**PA14_63270 – Putative short-chain dehydrogenase, Pseudomonas aeruginosa**

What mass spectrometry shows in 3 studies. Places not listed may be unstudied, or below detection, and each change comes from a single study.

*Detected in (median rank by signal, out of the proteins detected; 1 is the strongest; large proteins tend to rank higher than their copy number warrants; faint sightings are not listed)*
• pellicle biofilm	rank 1200 of 1800 (1 study)

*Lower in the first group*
• nutrient-replete growth vs 48 h nitrogen starvation [Pseudomonas aeruginosa UCBPP-PA14 cells in MOPS minimal medium]: 6.1-fold (n=4)
• 3 h vs 1 h of growth [Pseudomonas aeruginosa PA14 liquid cultures]: 2.2-fold (n=4)